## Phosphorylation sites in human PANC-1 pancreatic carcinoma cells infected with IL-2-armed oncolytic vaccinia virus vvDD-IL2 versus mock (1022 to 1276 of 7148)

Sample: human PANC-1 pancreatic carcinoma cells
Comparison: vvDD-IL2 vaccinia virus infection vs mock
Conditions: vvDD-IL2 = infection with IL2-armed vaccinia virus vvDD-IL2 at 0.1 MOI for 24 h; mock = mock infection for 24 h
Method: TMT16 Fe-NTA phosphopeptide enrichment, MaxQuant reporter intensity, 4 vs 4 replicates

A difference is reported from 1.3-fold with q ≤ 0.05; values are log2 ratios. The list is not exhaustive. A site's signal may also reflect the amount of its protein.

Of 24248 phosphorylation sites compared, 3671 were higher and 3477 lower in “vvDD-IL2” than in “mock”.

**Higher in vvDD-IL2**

| Symbol | Residue | Accession | Name | Matched species | Log2 ratio |
| --- | --- | --- | --- | --- | --- |
| NCBP1 | S22 | Q09161 | Nuclear cap-binding protein subunit 1 | Homo sapiens | +1.6 |
| AHNAK | S5620 | Q09666 | Neuroblast differentiation-associated protein AHNAK | Homo sapiens | +1.6 |
| OPG079 | S227 | P12923 | Protein OPG079 | Vaccinia virus | +1.6 |
| COPA | S814 | P53621 | Coatomer subunit alpha | Homo sapiens | +1.6 |
| SLC9A1 | S771 | P19634 | Sodium/hydrogen exchanger 1 | Homo sapiens | +1.5 |
| OPG099 | S117 | P68623 | Entry-fusion complex protein OPG094 | Vaccinia virus | +1.5 |
| CAST | S577 | P20810 | Calpastatin | Homo sapiens | +1.5 |
| CCDC50 | S227 | Q8IVM0 | Coiled-coil domain-containing protein 50 | Homo sapiens | +1.5 |
| NUDC | S277 | Q9Y266 | Nuclear migration protein nudC | Homo sapiens | +1.5 |
| BZW1 | S12 | Q7L1Q6 | eIF5-mimic protein 2 | Homo sapiens | +1.5 |
| ANKRD17 | S1813 | O75179 | Ankyrin repeat domain-containing protein 17 | Homo sapiens | +1.5 |
| KTN1 | S204 | Q86UP2 | Kinectin | Homo sapiens | +1.5 |
| AHNAK | S2397 | Q09666 | Neuroblast differentiation-associated protein AHNAK | Homo sapiens | +1.5 |
| SYNM | S3 | O15061 | Synemin | Homo sapiens | +1.5 |
| EIF2B4 | S12 | Q9UI10 | Translation initiation factor eIF2B subunit delta | Homo sapiens | +1.5 |
| MATR3 | S11 | P43243 | Matrin-3 | Homo sapiens | +1.5 |
| AKAP12 | S557 | Q02952 | A-kinase anchor protein 12 | Homo sapiens | +1.5 |
| MACF1 | S4400 | H3BPE1 | Microtubule-actin cross-linking factor 1, isoforms 1/2/3/5 | Homo sapiens | +1.5 |
| RPS14 | S137 | P62263 | Small ribosomal subunit protein uS11 | Homo sapiens | +1.5 |
| KRT8 | T97 | P05787 | Keratin, type II cytoskeletal 8 | Homo sapiens | +1.5 |
| SRRM2 | S1257 | Q9UQ35 | Serine/arginine repetitive matrix protein 2 | Homo sapiens | +1.5 |
| NUFIP2 | S172 | Q7Z417 | FMR1-interacting protein NUFIP2 | Homo sapiens | +1.5 |
| OPG046 | S8 | P17374 | Deoxyuridine 5'-triphosphate nucleotidohydrolase | Vaccinia virus | +1.5 |
| TOP2B | T1319 | Q02880 | DNA topoisomerase 2-beta | Homo sapiens | +1.5 |
| ASPH | S14 | Q12797 | Aspartyl/asparaginyl beta-hydroxylase | Homo sapiens | +1.5 |
| EML4 | S184 | Q9HC35 | Echinoderm microtubule-associated protein-like 4 | Homo sapiens | +1.5 |
| RBMX | S222 | P38159 | RNA-binding motif protein, X chromosome | Homo sapiens | +1.5 |
| EIF4B | S588 | P23588 | Eukaryotic translation initiation factor 4B | Homo sapiens | +1.5 |
| RBBP6 | S1221 | Q7Z6E9 | E3 ubiquitin-protein ligase RBBP6 | Homo sapiens | +1.5 |
| HMGA2 | S14 | P52926 | High mobility group protein HMGI-C | Homo sapiens | +1.5 |
| KRT18 | S420 | P05783 | Keratin, type I cytoskeletal 18 | Homo sapiens | +1.5 |
| OPG144 | T183 | P68593 | Virion membrane protein OPG144 precursor | Vaccinia virus | +1.5 |
| NCOA5 | S66 | Q9HCD5 | Nuclear receptor coactivator 5 | Homo sapiens | +1.5 |
| HNRNPA3 | S370 | P51991 | Heterogeneous nuclear ribonucleoprotein A3 | Homo sapiens | +1.5 |
| OPG164 | S215 | P68619 | Protein OPG164 | Vaccinia virus | +1.5 |
| EPS15 | S746 | P42566 | Epidermal growth factor receptor substrate 15 | Homo sapiens | +1.5 |
| TMEM201 | S480 | Q5SNT2 | Transmembrane protein 201 | Homo sapiens | +1.5 |
| RPS3A | S238 | P61247 | Small ribosomal subunit protein eS1 | Homo sapiens | +1.5 |
| VACWR085 | S361 | P68716 | Assembly protein G7 | Vaccinia virus | +1.5 |
| VIM | S299 | P08670 | Vimentin | Homo sapiens | +1.5 |
| BAIAP2 | S268 | Q9UQB8 | BAR/IMD domain-containing adapter protein 2 | Homo sapiens | +1.5 |
| AKAP8 | S112 | O43823 | A-kinase anchor protein 8 | Homo sapiens | +1.5 |
| UBE2J1 | S261 | Q9Y385 | Ubiquitin-conjugating enzyme E2 J1 | Homo sapiens | +1.5 |
| CAPRIN1 | S10 | Q14444 | Caprin-1 | Homo sapiens | +1.5 |
| OPG135 | S105 | Q85320 | Virion membrane protein OPG135 | Vaccinia virus | +1.5 |
| RBM14 | S272 | Q96PK6 | RNA-binding protein 14 | Homo sapiens | +1.5 |
| SND1 | S909 | Q7KZF4 | Staphylococcal nuclease domain-containing protein 1 | Homo sapiens | +1.5 |
| NASP | T228 | P49321 | Nuclear autoantigenic sperm protein | Homo sapiens | +1.5 |
| OPG180 | S189 | P16272 | DNA ligase | Vaccinia virus | +1.5 |
| MARCKS | S163 | P29966 | Myristoylated alanine-rich C-kinase substrate | Homo sapiens | +1.5 |
| CNOT4 | S255 | O95628 | CCR4-NOT transcription complex subunit 4 | Homo sapiens | +1.5 |
| OPG164 | Y200 | P68619 | Protein OPG164 | Vaccinia virus | +1.5 |
| MRE11 | S676 | P49959 | Double-strand break repair protein MRE11 | Homo sapiens | +1.5 |
| OPG087 | T219 | P68456 | Late transcription elongation factor OPG087 | Vaccinia virus | +1.5 |
| NES | S713 | P48681 | Nestin | Homo sapiens | +1.5 |
| USP9X | S1631 | Q93008 | Ubiquitin carboxyl-terminal hydrolase 9X | Homo sapiens | +1.5 |
| OSBPL3 | S22 | Q9H4L5 | Oxysterol-binding protein-related protein 3 | Homo sapiens | +1.5 |
| AHNAK | S5099 | Q09666 | Neuroblast differentiation-associated protein AHNAK | Homo sapiens | +1.5 |
| CHD4 | S145 | Q14839 | Chromodomain-helicase-DNA-binding protein 4 | Homo sapiens | +1.5 |
| RACK1 | T277 | P63244 | Small ribosomal subunit protein RACK1 | Homo sapiens | +1.5 |
| HACD2 | S26 | Q6Y1H2 | Very-long-chain (3R)-3-hydroxyacyl-CoA dehydratase 2 | Homo sapiens | +1.5 |
| RAB3GAP2 | S916 | Q9H2M9 | Rab3 GTPase-activating protein non-catalytic subunit | Homo sapiens | +1.5 |
| RPS12 | S118 | P25398 | Small ribosomal subunit protein eS12 | Homo sapiens | +1.5 |
| EIF4B | S352 | P23588 | Eukaryotic translation initiation factor 4B | Homo sapiens | +1.5 |
| OPG062 | S97 | P07396 | Phosphoprotein OPG062 | Vaccinia virus | +1.5 |
| NCOA7 | S441 | Q8NI08 | Nuclear receptor coactivator 7 | Homo sapiens | +1.5 |
| NUMA1 | S2026 | Q14980 | Nuclear mitotic apparatus protein 1 | Homo sapiens | +1.5 |
| NEDD1 | S411 | Q8NHV4 | Protein NEDD1 | Homo sapiens | +1.5 |
| OPG071 | S814 | P06856 | DNA polymerase | Vaccinia virus | +1.5 |
| AHNAK2 | S2408 | Q8IVF2 | Protein AHNAK2 | Homo sapiens | +1.5 |
| EIF3G | T3 | O75821 | Eukaryotic translation initiation factor 3 subunit G | Homo sapiens | +1.5 |
| HNRNPH3 | S14 | P31942 | Heterogeneous nuclear ribonucleoprotein H3 | Homo sapiens | +1.5 |
| OPG139 | S40 | Q76ZQ4 | Virion membrane protein OPG139 | Vaccinia virus | +1.5 |
| VACWR148 | S310 | P24759 | A-type inclusion protein A25 | Vaccinia virus | +1.5 |
| TMEM43 | S6 | Q9BTV4 | Transmembrane protein 43 | Homo sapiens | +1.5 |
| HNRNPDL | S127 | O14979 | Heterogeneous nuclear ribonucleoprotein D-like | Homo sapiens | +1.5 |
| HAUS8 | S4 | Q9BT25 | HAUS augmin-like complex subunit 8 | Homo sapiens | +1.5 |
| CTTN | S348 | Q14247 | Src substrate cortactin | Homo sapiens | +1.5 |
| MAP1B | S2024 | P46821 | Microtubule-associated protein 1B | Homo sapiens | +1.5 |
| RRBP1 | S1409 | Q9P2E9 | Ribosome-binding protein 1 | Homo sapiens | +1.5 |
| VEZT | S651 | Q9HBM0 | Vezatin | Homo sapiens | +1.5 |
| KRT18 | S401 | P05783 | Keratin, type I cytoskeletal 18 | Homo sapiens | +1.5 |
| CLINT1 | S624 | Q14677 | Clathrin interactor 1 | Homo sapiens | +1.5 |
| ZC3H11A | S290 | O75152 | Zinc finger CCCH domain-containing protein 11A | Homo sapiens | +1.5 |
| KRT19 | S124 | P08727 | Keratin, type I cytoskeletal 19 | Homo sapiens | +1.5 |
| HMGXB4 | S197 | Q9UGU5 | HMG domain-containing protein 4 | Homo sapiens | +1.5 |
| BIRC6 | S4302 | Q9NR09 | Dual E2 ubiquitin-conjugating enzyme/E3 ubiquitin-protein ligase BIRC6 | Homo sapiens | +1.5 |
| ASPH | S16 | Q12797 | Aspartyl/asparaginyl beta-hydroxylase | Homo sapiens | +1.5 |
| LMNA | S17 | P02545 | Prelamin-A/C | Homo sapiens | +1.5 |
| EPB41L2 | S170 | O43491 | Band 4.1-like protein 2 | Homo sapiens | +1.5 |
| CCT5 | S3 | P48643 | T-complex protein 1 subunit epsilon | Homo sapiens | +1.5 |
| OPG130 | S235 | P29191 | 39kDa core protein OPG130 | Vaccinia virus | +1.5 |
| HNRNPC | T165 | P07910 | Heterogeneous nuclear ribonucleoproteins C1/C2 | Homo sapiens | +1.5 |
| HNRNPA2B1 | S318 | P22626 | Heterogeneous nuclear ribonucleoproteins A2/B1 | Homo sapiens | +1.5 |
| SSR1 | S247 | P43307 | Translocon-associated protein subunit alpha | Homo sapiens | +1.5 |
| OPG136 | S748 | P16715 | Major core protein OPG136 precursor | Vaccinia virus | +1.4 |
| SERBP1 | S221 | Q8NC51 | SERPINE1 mRNA-binding protein 1 | Homo sapiens | +1.4 |
| EIF2AK2 | S33 | P19525 | Interferon-induced, double-stranded RNA-activated protein kinase | Homo sapiens | +1.4 |
| RBM26 | S164 | Q5T8P6 | RNA-binding protein 26 | Homo sapiens | +1.4 |
| HMGA1 | S5 | P17096 | High mobility group protein HMG-I/HMG-Y | Homo sapiens | +1.4 |
| APTX | S182 | Q7Z2E3 | Aprataxin | Homo sapiens | +1.4 |
| SEC23IP | S926 | Q9Y6Y8 | SEC23-interacting protein | Homo sapiens | +1.4 |
| CPSF6 | S181 | Q16630 | Cleavage and polyadenylation specificity factor subunit 6 | Homo sapiens | +1.4 |
| KLC2 | S556 | Q9H0B6 | Kinesin light chain 2 | Homo sapiens | +1.4 |
| RBM12B | S396 | Q8IXT5 | RNA-binding protein 12B | Homo sapiens | +1.4 |
| NES | T567 | P48681 | Nestin | Homo sapiens | +1.4 |
| YTHDF1 | S182 | Q9BYJ9 | YTH domain-containing family protein 1 | Homo sapiens | +1.4 |
| RRBP1 | S155 | Q9P2E9 | Ribosome-binding protein 1 | Homo sapiens | +1.4 |
| FBXO38 | S623 | Q6PIJ6 | F-box only protein 38 | Homo sapiens | +1.4 |
| NFATC2IP | S37 | Q8NCF5 | NFATC2-interacting protein | Homo sapiens | +1.4 |
| RPS3 | S224 | P23396 | Small ribosomal subunit protein uS3 | Homo sapiens | +1.4 |
| RAB21 | S195 | Q9UL25 | Ras-related protein Rab-21 | Homo sapiens | +1.4 |
| ZBTB5 | S196 | O15062 | Zinc finger and BTB domain-containing protein 5 | Homo sapiens | +1.4 |
| MSH6 | S87 | P52701 | DNA mismatch repair protein Msh6 | Homo sapiens | +1.4 |
| ITPRID2 | S153 | P28290 | Protein ITPRID2 | Homo sapiens | +1.4 |
| SFPQ | S283 | P23246 | Splicing factor, proline- and glutamine-rich | Homo sapiens | +1.4 |
| OPG164 | S69 | P68619 | Protein OPG164 | Vaccinia virus | +1.4 |
| RANBP2 | S1597 | P49792 | E3 SUMO-protein ligase RanBP2 | Homo sapiens | +1.4 |
| PRKRA | S22 | O75569 | Interferon-inducible double-stranded RNA-dependent protein kinase activator A | Homo sapiens | +1.4 |
| HIRA | S675 | P54198 | Protein HIRA | Homo sapiens | +1.4 |
| NCBP1 | T21 | Q09161 | Nuclear cap-binding protein subunit 1 | Homo sapiens | +1.4 |
| TNRC6B | S815 | Q9UPQ9 | Trinucleotide repeat-containing gene 6B protein | Homo sapiens | +1.4 |
| SRP68 | S22 | Q9UHB9 | Signal recognition particle subunit SRP68 | Homo sapiens | +1.4 |
| BAZ2A | S1503 | Q9UIF9 | Bromodomain adjacent to zinc finger domain protein 2A | Homo sapiens | +1.4 |
| HSPB1 | S199 | P04792 | Heat shock protein beta-1 | Homo sapiens | +1.4 |
| RAB21 | S196 | Q9UL25 | Ras-related protein Rab-21 | Homo sapiens | +1.4 |
| NPAT | S554 | Q14207 | Protein NPAT | Homo sapiens | +1.4 |

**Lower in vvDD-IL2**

| Gene | Residue | Protein id | Protein name | Log2 ratio |
| --- | --- | --- | --- | --- |
| SLTM | S1021 | Q9NWH9 | SAFB-like transcription modulator | -1.0 |
| HJURP | S486 | Q8NCD3 | Holliday junction recognition protein | -1.0 |
| H1-4 | T18 | P10412 | Histone H1.4 | -1.0 |
| WDR62 | T1148 | O43379 | WD repeat-containing protein 62 | -1.0 |
| NCOA2 | S493 | Q15596 | Nuclear receptor coactivator 2 | -1.0 |
| RAB11FIP5 | S209 | Q9BXF6 | Rab11 family-interacting protein 5 | -1.0 |
| TARDBP | S92 | Q13148 | TAR DNA-binding protein 43 | -1.0 |
| KIF4A | T1181 | O95239 | Chromosome-associated kinesin KIF4A | -1.0 |
| INCENP | T524 | Q9NQS7 | Inner centromere protein | -1.0 |
| USP10 | T100 | Q14694 | Ubiquitin carboxyl-terminal hydrolase 10 | -1.0 |
| TCOF1 | T249 | Q13428 | Treacle protein | -1.0 |
| ACIN1 | S714 | Q9UKV3 | Apoptotic chromatin condensation inducer in the nucleus | -1.0 |
| ORC1 | T230 | Q13415 | Origin recognition complex subunit 1 | -1.0 |
| BCL9 | S917 | O00512 | B-cell CLL/lymphoma 9 protein | -1.0 |
| EXO1 | S700 | Q9UQ84 | Exonuclease 1 | -1.0 |
| NAP1L4 | T51 | Q99733 | Nucleosome assembly protein 1-like 4 | -1.0 |
| TPX2 | S285 | Q9ULW0 | Targeting protein for Xklp2 | -1.0 |
| BRIP1 | S128 | Q9BX63 | Fanconi anemia group J protein | -1.0 |
| EYA3 | S438 | Q99504 | Protein phosphatase EYA3 | -1.0 |
| NOP58 | S483 | Q9Y2X3 | Nucleolar protein 58 | -1.0 |
| AHNAK2 | S2666 | Q8IVF2 | Protein AHNAK2 | -1.0 |
| EDC4 | T693 | Q6P2E9 | Enhancer of mRNA-decapping protein 4 | -1.0 |
| TNKS1BP1 | S893 | Q9C0C2 | 182 kDa tankyrase-1-binding protein | -1.0 |
| STK38 | S281 | Q15208 | Serine/threonine-protein kinase 38 | -1.0 |
| ATXN2L | S680 | Q8WWM7 | Ataxin-2-like protein | -1.0 |
| MKI67 | S2135 | P46013 | Proliferation marker protein Ki-67 | -1.0 |
| POM121C | S291 | A8CG34 | Nuclear envelope pore membrane protein POM 121C | -0.9 |
| BAIAP2L1 | S278 | Q9UHR4 | BAR/IMD domain-containing adapter protein 2-like 1 | -0.9 |
| MARK2 | S390 | Q7KZI7 | Serine/threonine-protein kinase MARK2 | -0.9 |
| SUGP2 | S224 | Q8IX01 | SURP and G-patch domain-containing protein 2 | -0.9 |
| FAM64A | S131 | I3L419 | Protein FAM64A | -0.9 |
| SEC24C | S370 | P53992 | Protein transport protein Sec24C | -0.9 |
| TLE3 | S311 | Q04726 | Transducin-like enhancer protein 3 | -0.9 |
| HAUS7 | S16 | Q99871 | HAUS augmin-like complex subunit 7 | -0.9 |
| KDM2A | T550 | Q9Y2K7 | Lysine-specific demethylase 2A | -0.9 |
| SON | S154 | P18583 | Protein SON | -0.9 |
| FLNB | S983 | O75369 | Filamin-B | -0.9 |
| TOR4A | T89 | Q9NXH8 | Torsin-4A | -0.9 |
| SUPT5H | S686 | O00267 | Transcription elongation factor SPT5 | -0.9 |
| PPP6R3 | T649 | Q5H9R7 | Serine/threonine-protein phosphatase 6 regulatory subunit 3 | -0.9 |
| EEF2K | T348 | O00418 | Eukaryotic elongation factor 2 kinase | -0.9 |
| MICAL3 | S1371 | Q7RTP6 | [F-actin]-monooxygenase MICAL3 | -0.9 |
| AKAP12 | S381 | Q02952 | A-kinase anchor protein 12 | -0.9 |
| AKT1S1 | S183 | Q96B36 | Proline-rich AKT1 substrate 1 | -0.9 |
| RSL1D1 | T454 | O76021 | Ribosomal L1 domain-containing protein 1 | -0.9 |
| DHX38 | T287 | Q92620 | Pre-mRNA-splicing factor ATP-dependent RNA helicase PRP16 | -0.9 |
| CHD5 | S1233 | Q8TDI0 | Chromodomain-helicase-DNA-binding protein 5 | -0.9 |
| PHF3 | S1796 | Q92576 | PHD finger protein 3 | -0.9 |
| MICAL3 | S1384 | Q7RTP6 | [F-actin]-monooxygenase MICAL3 | -0.9 |
| RPL18 | S130 | Q07020 | Large ribosomal subunit protein eL18 | -0.9 |
| H2AX | T121 | P16104 | Histone H2AX | -0.9 |
| AHNAK | S5752 | Q09666 | Neuroblast differentiation-associated protein AHNAK | -0.9 |
| HDLBP | S756 | Q00341 | Vigilin | -0.9 |
| SEC23IP | S728 | Q9Y6Y8 | SEC23-interacting protein | -0.9 |
| AMICA1 | S269 and/or T270 | E9PKK2 | Junctional adhesion molecule-like | -0.9 |
| DLGAP4 | S683 | Q9Y2H0 | Disks large-associated protein 4 | -0.9 |
| MAP1B | T744 | P46821 | Microtubule-associated protein 1B | -0.9 |
| PI4KB | S511 | Q9UBF8 | Phosphatidylinositol 4-kinase beta | -0.9 |
| RSL1D1 | T106 | O76021 | Ribosomal L1 domain-containing protein 1 | -0.9 |
| NPM1 | T219 | P06748 | Nucleophosmin | -0.9 |
| BAZ1B | T833 | Q9UIG0 | Tyrosine-protein kinase BAZ1B | -0.9 |
| KIF23 | T738 | Q02241 | Kinesin-like protein KIF23 | -0.9 |
| NUCKS1 | T179 | Q9H1E3 | Nuclear ubiquitous casein and cyclin-dependent kinase substrate 1 | -0.9 |
| POM121C | T474 | A8CG34 | Nuclear envelope pore membrane protein POM 121C | -0.9 |
| ARHGAP1 | S27 | Q07960 | Rho GTPase-activating protein 1 | -0.9 |
| CUL4B | T52 | Q13620 | Cullin-4B | -0.9 |
| SMC2 | T574 | O95347 | Structural maintenance of chromosomes protein 2 | -0.9 |
| INPP5F | S942 | Q9Y2H2 | Phosphatidylinositide phosphatase SAC2 | -0.9 |
| DKC1 | S21 | O60832 | H/ACA ribonucleoprotein complex subunit DKC1 | -0.9 |
| DNMT1 | S133 | P26358 | DNA (cytosine-5)-methyltransferase 1 | -0.9 |
| ATG2A | S403 | Q2TAZ0 | Autophagy-related protein 2 homolog A | -0.9 |
| POLE | T2023 | Q07864 | DNA polymerase epsilon catalytic subunit A | -0.9 |
| GTF3C1 | T1881 | Q12789 | General transcription factor 3C polypeptide 1 | -0.9 |
| FAM83H | S828 | Q6ZRV2 | Protein FAM83H | -0.9 |
| DOP1B | S705 | Q9Y3R5 | Protein DOP1B | -0.9 |
| MYBL1 | T555 and/or T557 | P10243 | Myb-related protein A | -0.9 |
| MAGED2 | S247 | Q9UNF1 | Melanoma-associated antigen D2 | -0.9 |
| SNW1 | S518 | Q13573 | SNW domain-containing protein 1 | -0.9 |
| ZNF106 | S761 | Q9H2Y7 | Zinc finger protein 106 | -0.9 |
| PRRC2A | T1347 | P48634 | Protein PRRC2A | -0.9 |
| CASP8AP2 | T1340 | Q9UKL3 | CASP8-associated protein 2 | -0.9 |
| ICE1 | S516 | Q9Y2F5 | Little elongation complex subunit 1 | -0.9 |
| MACF1 | S7265 | Q9UPN3 | Microtubule-actin cross-linking factor 1, isoforms 1/2/3/4/5 | -0.9 |
| FOXK1 | S213 | P85037 | Forkhead box protein K1 | -0.9 |
| NOB1 | S325 | Q9ULX3 | RNA-binding protein NOB1 | -0.9 |
| SBNO1 | S697 | A3KN83 | Protein strawberry notch homolog 1 | -0.9 |
| CLIP1 | S306 | P30622 | CAP-Gly domain-containing linker protein 1 | -0.9 |
| RSL1D1 | T340 | O76021 | Ribosomal L1 domain-containing protein 1 | -0.9 |
| OPTN | S198 | Q96CV9 | Optineurin | -0.9 |
| PAF1 | S394 | Q8N7H5 | RNA polymerase II-associated factor 1 homolog | -0.9 |
| TMEM131 | S1513 | Q92545 | Transmembrane protein 131 | -0.9 |
| KIF20B | S1740 | Q96Q89 | Kinesin-like protein KIF20B | -0.9 |
| TNKS1BP1 | S872 | Q9C0C2 | 182 kDa tankyrase-1-binding protein | -0.9 |
| PPRC1 | S548 | Q5VV67 | Peroxisome proliferator-activated receptor gamma coactivator-related protein 1 | -0.9 |
| AKIRIN1 | S22 | Q9H9L7 | Akirin-1 | -0.9 |
| DOT1L | S1152 | Q8TEK3 | Histone-lysine N-methyltransferase, H3 lysine-79 specific | -0.9 |
| DENND4C | S968 | Q5VZ89 | DENN domain-containing protein 4C | -0.9 |
| MBD4 | S387 | O95243 | Methyl-CpG-binding domain protein 4 | -0.9 |
| SMTN | S277 | P53814 | Smoothelin | -0.9 |
| NUSAP1 | T182 | Q9BXS6 | Nucleolar and spindle-associated protein 1 | -0.9 |
| CLASP1 | S797 | Q7Z460 | CLIP-associating protein 1 | -0.9 |
| BCORL1 | S1476 | Q5H9F3 | BCL-6 corepressor-like protein 1 | -0.9 |
| DSP | S22 | P15924 | Desmoplakin | -0.9 |
| SEC14L1 | T234 | Q92503 | SEC14-like protein 1 | -0.9 |
| LIN54 | S310 | Q6MZP7 | Protein lin-54 homolog | -0.9 |
| RAI1 | S1135 | Q7Z5J4 | Retinoic acid-induced protein 1 | -0.9 |
| UBE2E3 | S8 | Q969T4 | Ubiquitin-conjugating enzyme E2 E3 | -0.9 |
| ZCCHC7 | T226 | Q8N3Z6 | Zinc finger CCHC domain-containing protein 7 | -0.9 |
| KMT2D | S4871 | O14686 | Histone-lysine N-methyltransferase 2D | -0.9 |
| NCOA1 | S698 | Q15788 | Nuclear receptor coactivator 1 | -0.9 |
| BCL3 | S374 | P20749 | B-cell lymphoma 3 protein | -0.9 |
| NCOR1 | T568 | O75376 | Nuclear receptor corepressor 1 | -0.9 |
| RCOR1 | S127 | Q9UKL0 | REST corepressor 1 | -0.9 |
| CDC25B | T344 | P30305 | M-phase inducer phosphatase 2 | -0.9 |
| SETD2 | T2101 | Q9BYW2 | Histone-lysine N-methyltransferase SETD2 | -0.9 |
| H3C15 | S29 | Q71DI3 | Histone H3.2 | -0.9 |
| ANKRD28 | T1009 | O15084 | Serine/threonine-protein phosphatase 6 regulatory ankyrin repeat subunit A | -0.9 |
| SCAF1 | S894 | Q9H7N4 | Splicing factor, arginine/serine-rich 19 | -0.9 |
| FAM234A | S21 | Q9H0X4 | Protein FAM234A | -0.9 |
| MYBL1 | T529 | P10243 | Myb-related protein A | -0.9 |
| AKAP12 | S1483 | Q02952 | A-kinase anchor protein 12 | -0.9 |
| NCL | T84 | P19338 | Nucleolin | -0.9 |
| POLA2 | S126 | Q14181 | DNA polymerase alpha subunit B | -0.9 |
| AFAP1L2 | T541 | Q8N4X5 | Actin filament-associated protein 1-like 2 | -0.9 |
| TEX10 | T29 | Q9NXF1 | Testis-expressed protein 10 | -0.9 |
| MTCL2 | S1541 | O94964 | Microtubule cross-linking factor 2 | -0.9 |
| SLF2 | T551 | Q8IX21 | SMC5-SMC6 complex localization factor protein 2 | -0.9 |
| POLD3 | S376 | Q15054 | DNA polymerase delta subunit 3 | -0.9 |